Title: Helz2 – 3'-5' exoribonuclease HELZ2 in Mus musculus

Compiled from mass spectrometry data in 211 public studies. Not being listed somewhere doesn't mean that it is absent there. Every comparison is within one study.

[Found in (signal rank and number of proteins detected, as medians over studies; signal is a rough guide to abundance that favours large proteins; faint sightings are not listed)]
Th17 cells | rank 410 of 6000 (1 study)
activated CD4+ T cells | rank 530 of 4600 (2 studies, 420 to 630)
lymph node T cells | rank 840 of 7000 (1 study)
naive CD4+ T cells | rank 650 of 4200 (2 studies, 530 to 760)
spleen B cells | rank 840 of 5900 (2 studies, 590 to 1100)
N9 microglia | rank 950 of 6300 (1 study)
B cells | rank 980 of 6000 (3 studies, 250 to 1700)
liver sinusoidal endothelial cells | rank 1100 of 6500 (1 study)
colon epithelial cells | rank 1100 of 7300 (2 studies, 810 to 1400)
activated B cells | rank 1400 of 7800 (2 studies, 1100 to 1700)
cortical GFP-negative cells | rank 1000 of 3900 (2 studies, 740 to 1300)
Th2 cells | rank 1600 of 7200 (2 studies, 1500 to 1600)
colon epithelium (Mus musculus with Citrobacter rodentium) | rank 1700 of 6300 (1 study)
Paneth cells (Mus musculus with Salmonella enterica) | rank 1800 of 4600 (1 study)
activated splenocytes | rank 1800 of 5000 (1 study)
pericytes | rank 1900 of 5000 (1 study)
spinal cord macrophages | rank 2500 of 8400 (1 study)
bone marrow-derived macrophages | rank 2100 of 6300 (6 studies, 850 to 4100)
Paneth cells | rank 1800 of 4600 (1 study)
colon | rank 2500 of 8200 (4 studies, 1100 to 5800)
intestine | rank 1800 of 4500 (1 study)
spleen | rank 2500 of 8200 (6 studies, 1900 to 5700)
MH22a cells | rank 2200 of 6300 (1 study)
hepatocytes | rank 2300 of 6600 (3 studies, 720 to 2400)
CD8+ T cells | rank 2300 of 6800 (10 studies, middle half 1100 to 3600)
BV-2 cells | rank 2200 of 6100 (4 studies, 850 to 5400)
liver | rank 2100 of 5300 (62 studies, middle half 1400 to 2800)
naive CD8+ T cells | rank 2100 of 4700 (2 studies, 1700 to 2400)
proximal colon | rank 2400 of 5900 (1 study)
CD4+ T cells | rank 2600 of 7100 (6 studies, 850 to 3800)
ileum | rank 2400 of 6100 (1 study)
T cells | rank 2600 of 6800 (2 studies, 2300 to 2900)
preosteoclasts | rank 2400 of 5600 (1 study)
preCFU-E bone marrow progenitors | rank 2200 of 4400 (1 study)
distal colon | rank 2600 of 6000 (1 study)
cytotoxic T cells | rank 2700 of 6600 (5 studies, 2100 to 3300)
brain endothelial cells | rank 2500 of 5500 (1 study)
alveolar macrophages | rank 2200 of 4000 (1 study)
intestinal organoids | rank 2400 of 4600 (1 study)
bEnd.3 cells | rank 2600 of 5300 (2 studies, 2200 to 3100)
cortical astrocytes | rank 2900 of 6500 (1 study)
mIMCD-3 cells | rank 2600 of 5100 (2 studies, 2100 to 3100)
induced regulatory T cells | rank 2300 of 3800 (1 study)
NSC-34 cells | rank 3000 of 6300 (1 study)
AML12 cells | rank 2900 of 5600 (2 studies, 1500 to 4400)
blood progenitor cells | rank 3600 of 8300 (1 study)
preMegE bone marrow progenitors | rank 2600 of 4200 (1 study)
gastric epithelial cells | rank 2700 of 4400 (1 study)
glomeruli | rank 4000 of 9700 (1 study)
marginal zone B cells | rank 2800 of 4900 (1 study)
splenic marginal zone B cells | rank 2800 of 4900 (1 study)
lung neutrophils | rank 2700 of 4200 (1 study)
hepatoma cells | rank 3800 of 8600 (1 study)
J774A.1 cells | rank 3300 of 5900 (1 study)
kidney | rank 3100 of 5100 (3 studies, 2600 to 3100)
kidney glomerulus | rank 4100 of 8800 (1 study)
glomerular endothelial cells | rank 2800 of 4000 (1 study)
fibroblasts | rank 3500 of 6400 (2 studies, 2900 to 4100)
embryonic fibroblasts | rank 3600 of 6700 (8 studies, middle half 3000 to 4000)
Hoxb8 progenitor cells | rank 3100 of 4800 (1 study)
intestinal epithelial cells | rank 3800 of 7300 (1 study)
bone marrow inflammatory monocytes | rank 3700 of 6700 (1 study)
striatum | rank 4000 of 7800 (1 study)
Hepa 1-6 cells | rank 4000 of 7800 (1 study)
RAW264.7 cells | rank 3400 of 5500 (2 studies, 3100 to 3700)
natural killer cells | rank 3100 of 4600 (1 study)
immortalized bone marrow-derived macrophages | rank 3400 of 5400 (2 studies, 2800 to 3900)
NIH-3T3 cells | rank 3900 of 6800 (1 study)
γδT17 cells | rank 3700 of 6100 (1 study)
Ba/F3 cells | rank 3400 of 4900 (1 study)
small intestine | rank 3800 of 6000 (2 studies, 3500 to 4000)
cancer-associated fibroblasts | rank 3600 of 5500 (1 study)
brown adipose tissue | rank 4400 of 7900 (1 study)
pancreas | rank 4400 of 7900 (1 study)
lung | rank 4100 of 7000 (7 studies, 2100 to 5900)
iKras PDAC cells | rank 3600 of 5100 (1 study)
thymus | rank 4700 of 7900 (2 studies, 4500 to 4900)
large intestine | rank 4700 of 7300 (1 study)
stomach | rank 4600 of 7100 (1 study)
subcutaneous adipose tissue | rank 5200 of 8700 (1 study)
IMG microglial cells | rank 5000 of 7700 (2 studies, 4800 to 5200)
bone marrow | rank 5100 of 7600 (2 studies, 4200 to 5900)
C2C12 cells | rank 5000 of 7200 (1 study)
visceral adipose tissue | rank 5600 of 8700 (1 study)

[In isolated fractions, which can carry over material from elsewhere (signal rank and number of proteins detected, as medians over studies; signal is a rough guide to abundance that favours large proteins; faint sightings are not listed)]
B16-F10 cells, protein aggregates | rank 290 of 1400 (1 study)
brain endothelial cells, extracellular vesicles | rank 600 of 4900 (1 study)
iKras PDAC cells, RNA-bound proteins (OOPS interface) | rank 440 of 2200 (1 study)
J774 macrophages, light membranes | rank 560 of 3100 (1 study)
bone marrow, cytoplasm | rank 1400 of 8000 (1 study)
liver, extracellular matrix | rank 840 of 2800 (1 study)
liver, post-nuclear supernatant | rank 1100 of 3800 (1 study)
liver, cytoplasm | rank 1600 of 6600 (1 study)

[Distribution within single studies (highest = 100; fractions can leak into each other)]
liver 100, brain 26, kidney 22
liver 100, kidney 33, brain 29

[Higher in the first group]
LPS + IL-4 stimulation vs naive — primary B cells from mouse lymph nodes, activated in culture — 1.9× (n=3)
LPS and IL-4 (24 h) vs naive — CD19+ B cells sorted from lymph nodes of adult C57BL/6 mice — 1.5× (n=3)
TLR9 ligand added vs none, in wild-type B cells stimulated with anti-IgM and anti-CD40 — splenic CD23+ B cells from mice, purified and stimulated in vitro — 1.5× (n=4)
TLR9 ligand added vs none, in Rock1 knockout B cells stimulated with anti-IgM and anti-CD40 — splenic CD23+ B cells from mice, purified and stimulated in vitro — 1.5× (n=4)
Compound 27 Elovl1 inhibitor (7 days) vs vehicle — membrane fraction of bone marrow cells from INR leukemic mice co-cultured with bone marrow endothelial cells — 1.7× (n=3)
LPS vs untreated — bone marrow-derived macrophages of C57BL/6 mice differentiated in culture with CSF1 — 2.5× (n=3)
LPS (10 ng/ml, 24 h) vs untreated — bone marrow-derived macrophages differentiated in vitro with M-CSF from C57BL/6J mice — 2.4× (n=4)
Spg11 knockout vs wild type, both after LPS priming and intracellular LPS — 20,000×g organelle pellet of bone marrow-derived macrophages from mice — 1.6× (n=4)
Candida albicans infection (5 days) vs PBS injection — flow-sorted bone marrow neutrophils of adult mice — 3× (n=3)
DSS colitis day 80 vs healthy — decellularized extracellular matrix of colon from mice — 1.6× (n=5)
CYLD-deficient vs wild-type, day 3 of reprogramming — mouse embryonic fibroblasts and early iPSC colonies during reprogramming with Yamanaka factors — 2.3× (n=3)
CYLD-deficient vs wild-type, day 4 of reprogramming — mouse embryonic fibroblasts and early iPSC colonies during reprogramming with Yamanaka factors — 1.8× (n=3)
Ctu1 knockout vs control, both with 50 nM rapamycin — mouse EPP2 pancreatic cancer cells with doxycycline-induced Cas9 — 1.5× (n=5)
Elp3 knockout vs control, both with 50 nM rapamycin — mouse EPP2 pancreatic cancer cells with doxycycline-induced Cas9 — 1.7× (n=5)
LPS (24 h) vs untreated, in wild type cells — immortalized adult-derived mouse microglial (IMG) cells — 4.4× (n=3)
LPS (24 h) vs untreated, in Kdm5b knockout cells — immortalized adult-derived mouse microglial (IMG) cells — 3.9× (n=3)
LPS (6 h) vs untreated — immortalised bone marrow-derived macrophages (iBMDM) from mice, control sgRNA — 1.9× (n=4)
LPS (12 h) vs untreated — immortalised bone marrow-derived macrophages (iBMDM) from mice, control sgRNA — 3.4× (n=4)
extracellular Kdo2-lipid A (1 ng/mL, 24 h) vs untreated — immortalized bone-marrow-derived macrophages from mice — 2.9× (n=3)
Pam3CSK4 priming then transfected Kdo2-lipid A vs untreated — immortalized bone-marrow-derived macrophages from mice — 2.1× (n=3)
Pam3CSK4 priming then transfected lipid IVa vs untreated — immortalized bone-marrow-derived macrophages from mice — 1.7× (n=3)
LPS (24 h) vs untreated — immortalized mouse macrophages (wild type) — 4.9× (n=3)
LPS (6 h) vs untreated, in MARCKS knockout cells — immortalized mouse macrophages with CRISPR MARCKS knockout — 3.5× (n=3)
LPS (24 h) vs untreated, in MARCKS knockout cells — immortalized mouse macrophages with CRISPR MARCKS knockout — 4.8× (n=3)
Mycobacterium tuberculosis infection (MOI 5, 24 h) vs uninfected — J774.2 mouse macrophage cells — 1.8× (n=3)
Slc6a6 (TauT) knockout vs wild type — Lin-negative leukemia stem cells sorted from spleens of leukemic mice — 1.6× (n=5)
DEN-induced tumor vs nontumor tissue of DEN-treated mice — mitochondria isolated from liver of adult C3H/HeJ mice — 2.1× (n=9)
Neisseria OMVs (50 µg/mL, 24 h) vs PBS — mouse macrophages in culture — 5.5× (n=3)
LPS (100 ng/ml, 24 h) vs untrained — macrophages differentiated in culture from mouse Hoxb8 progenitors with M-CSF — 2.7× (n=4)
poly(I:C) (10 µg/ml, 24 h) vs untrained — macrophages differentiated in culture from mouse Hoxb8 progenitors with M-CSF — 3.3× (n=4)
osmotic stress (sucrose 450 mosm/L, 24 h) vs control medium, both mock transfected — mouse embryonic fibroblast (MEF) cells — 1.8× (n=5)
osmotic stress (sucrose 450 mosm/L, 24 h) vs control medium, both Bpgm knockdown — mouse embryonic fibroblast (MEF) cells — 1.5× (n=5)
CpG vs mock — MutuDC dendritic cell line from mouse — 37× (n=3)
bafilomycin A1 vs mock — MutuDC dendritic cell line from mouse — 5× (n=3)
postnatal day 15 vs day 10 — oocytes isolated from mouse ovaries — 2.5× (n=6)
IFN-γ and LPS (24 h) vs untreated — mouse RAW264.7 macrophage cell line — 5.6× (n=3, technical repeats)
IFN-γ activation vs resting — phagosomes isolated from RAW264.7 mouse macrophages — 4.6× (n=3)
LPS vs untreated, in ROSA control knockout cells — RAW264.7-Dox-Cas9 mouse macrophage cells with Cas9 induced by doxycycline — 3.7× (n=3)
4 weeks vs 1 week of age — spleen of C57BL/6J mice — 1.8× (n=10)

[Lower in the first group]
activated vs naive — primary B cells from mouse lymph nodes — 2× (n=3)
anti-CD40 + IL-4 (40 h) vs naive — B cells purified from lymph nodes of adult C57BL/6 mice — 1.7× (n=3)
anti-IgM + anti-CD40 + IL-4 (40 h) vs naive — B cells purified from lymph nodes of adult C57BL/6 mice — 1.9× (n=3)
anti-IgM + IL-4 (40 h) vs naive — B cells purified from lymph nodes of adult C57BL/6 mice — 1.9× (n=3)
Acly shRNA knockdown vs control — mouse C3H10T1/2 cells — 4× (n=3)
day 3 vs day 0 of reprogramming, wild-type — mouse embryonic fibroblasts and early iPSC colonies during reprogramming with Yamanaka factors — 2.3× (n=3)
day 3 vs day 0 of reprogramming, CYLD-deficient — mouse embryonic fibroblasts and early iPSC colonies during reprogramming with Yamanaka factors — 2.2× (n=3)
6-AN/Cys@ZIF-8 (24 h) vs untreated — mouse Hepa1-6 hepatoma cells — 1.7× (n=4)
low arginine vs normal arginine medium, both with DMSO — mouse MBEC4 brain microvascular endothelial cells — 1.5× (n=3)
Ube2h conditional knockout (Vav1-Cre) vs wild type — sorted blood reticulocytes of mice — 1.3× (n=3)

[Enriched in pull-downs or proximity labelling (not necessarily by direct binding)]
FUS pull-down vs control pull-down — affinity pull-downs from cultured mouse cells — quantified only in FUS bait (n=4)
wild-type SFPQ pull-down vs empty vector — co-immunoprecipitations from mouse N2A cells expressing HA-tagged human SFPQ variants or empty vector — 5.3× (n=4)
altSFPQ pull-down vs empty vector — co-immunoprecipitations from mouse N2A cells expressing HA-tagged human SFPQ variants or empty vector — 5× (n=4)
NLS-truncated SFPQ pull-down vs empty vector — co-immunoprecipitations from mouse N2A cells expressing HA-tagged human SFPQ variants or empty vector — 4.9× (n=4)
wild-type SFPQ pull-down vs empty vector, both under oxidative stress — co-immunoprecipitations from mouse N2A cells expressing HA-tagged human SFPQ variants or empty vector — 3× (n=4); this study has 2 more such comparisons
5' triphosphate ssRNA vs 5' hydroxyl ssRNA — nucleic acid affinity pull-downs from lysates of mouse RAW 264.7 macrophages — quantified only in ssRNA-PPP (n=4)
TurboID-TTP pull-down vs TurboID alone, both after LPS for 4 h — streptavidin pull-downs of biotinylated proteins from mouse RAW264.7 macrophage cells expressing TurboID — 2.3× (n=3)
TurboID-TTP pull-down vs TurboID alone, both after epoxomicin for 4 h — streptavidin pull-downs of biotinylated proteins from mouse RAW264.7 macrophage cells expressing TurboID — 2.3× (n=3)

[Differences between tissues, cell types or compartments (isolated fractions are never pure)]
isolated brain endothelial cells vs full brain tissue — Mus musculus — 3.1× lower (n=4)
GFP-positive interneurons vs GFP-negative cells, both sham — Mus musculus — 2× higher (n=6)
liver vs brain — Mus musculus — 3.8× higher (n=2)
liver vs brain — Mus musculus — 3.5× higher (n=2)
lung vs liver, ZT7 — Mus musculus nuclear extract — 8.9× lower (n=3)
thymus vs spleen — Mus musculus — 1.9× lower (n=3)